# gatA Glutamyl-tRNA(Gln) amidotransferase subunit A, Akkermansia muciniphila [B2UMP4]

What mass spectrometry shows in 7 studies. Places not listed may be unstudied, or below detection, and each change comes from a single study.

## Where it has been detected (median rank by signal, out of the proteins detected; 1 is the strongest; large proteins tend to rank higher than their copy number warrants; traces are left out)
• cultured cells: rank 380 of 1400 (5 studies, 230 to 930)
• feces (Mus musculus with Bacteroides caecimuris with Akkermansia muciniphila): rank 2700 of 3900 (1 study)

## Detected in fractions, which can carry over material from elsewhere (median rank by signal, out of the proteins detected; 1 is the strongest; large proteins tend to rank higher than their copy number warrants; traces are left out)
• cultured cells, EV-free supernatant: rank 230 of 1000 (1 study)

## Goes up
• added Akkermansia muciniphila vs Bacteroides caecimuris alone, in control mice [feces of gnotobiotic mice colonized with Bacteroides caecimuris]: quantified only in wild type, +Akkermansia (n=6)

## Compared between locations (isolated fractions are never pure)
• extracellular vesicles vs EV-free supernatant [secreted fractions of Akkermansia muciniphila culture medium]: 4.4× lower (n=3)